## Negative-ion LC-MS metabolite profile of hippocampus from insulin-treated diabetic rats given glucose to prevent hypoglycemia

The insulin-treated diabetic male Wistar rats in this group received repeated insulin injections. A glucose infusion held their blood glucose at baseline, so they served as the no-hypoglycemia comparison for recurrent hypoglycemia. After euthanasia the whole hippocampus was dissected and frozen. Negative-ion mode favours acidic metabolites such as organic acids and phosphorylated sugars.

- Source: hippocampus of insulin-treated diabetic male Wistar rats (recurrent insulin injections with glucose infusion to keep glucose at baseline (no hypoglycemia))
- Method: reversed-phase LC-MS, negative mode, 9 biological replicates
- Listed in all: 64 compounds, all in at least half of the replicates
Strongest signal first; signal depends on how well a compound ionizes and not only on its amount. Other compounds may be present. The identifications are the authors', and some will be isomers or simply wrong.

- N-Acetylaspartic acid
- Glyceraldehyde or Lactic acid
- Malic acid
- Aspartic acid
- Taurine
- Inosine
- Citric acid
- Hypoxanthine
- Pyroglutamic acid
- Xanthine
- Creatine
- Hexose phosphate
- Fumaric acid
- N-Acetylneuraminic acid
- Uridine
- Sarcosine or beta-Alanine
- Glutathione
- Ribose 5-phosphate or Ribulose 5-phosphate
- Uracil
- Glutamine
- Dihydroxyacetone phosphate
- Threonine or Homoserine
- Gluconic acid or Gulonolactone
- Docosahexaenoic acid
- 3-Hydroxy-3-methylglutaric acid
- Creatinine
- Glyceric acid
- Phosphocholine
- Cytidine
- Tyrosine
- Glucosamine 6-phosphate
- N-Acetylglutamic acid
- Methionine
- Arachidonic acid
- 2-Phosphoglyceric acid
- Pentose
- Glucaric acid
- Guanosine
- Cysteine
- N-Acetylalanine
- Tryptophan
- Cysteinesulfinic acid
- 2-Hydroxyisobutyric acid
- Nicotinamide
- Uric acid
- CMP
- 2-Oxoglutaric acid
- 2-Aminoadipic acid
- Erythrose 4-phosphate
- Anserine
- Adenine
- GMP
- Phosphoenolpyruvic acid
- AMP
- Leucine
- N-Acetylhexosamine
- IMP
- N-Acetylmannosamine
- Valine
- ADP
- Glycerol 2-phosphate or Glycerol 3-phosphate
- Proline
- Glycolic acid
- Adenosine

N-acetylaspartate leads the list, and the signal assigned to lactate (which cannot be told apart from glyceraldehyde) is high. It sits alongside tricarboxylic acid cycle intermediates (malate, citrate, fumarate) and purine breakdown products (inosine, hypoxanthine, xanthine). Brain tissue that is dissected before freezing keeps running glycolysis and breaking down adenine nucleotides after death. Lactate and purine catabolites may therefore be higher, and ATP-related nucleotides lower, than in living tissue.